Escherichia coli Protease 2 (ptrB)

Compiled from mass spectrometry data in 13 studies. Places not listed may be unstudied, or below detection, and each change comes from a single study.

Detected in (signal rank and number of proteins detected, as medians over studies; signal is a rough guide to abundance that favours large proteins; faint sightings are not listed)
- cultured cells	rank 1300 of 2300 (9 studies, middle half 1000 to 1300)
- biofilm	rank 1600 of 2400 (1 study)

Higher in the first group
- Escherichia coli K-12 MG1655 cells grown in MOPS glucose minimal medium | aerobic vs anaerobic growth, wild type | 2.2× (n=3)
- Escherichia coli K-12 MG1655 cultures | 5x rnpA49 amplification vs rnpA49 parent, both at 40 C | 1.6× (n=2)

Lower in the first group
- Escherichia coli K-12 cells | editing-deficient IleRS vs wild-type IleRS, both with clpB deletion and valine added | 2× (n=4)
- Escherichia coli K-12 cells | valine added vs no addition, editing-deficient IleRS | 1.8× (n=4)
- Escherichia coli K-12 MG1655 cells grown in Gutnick minimal medium and nitrogen-starved for 24 h | hfq deletion vs wild type | 1.6× (n=3)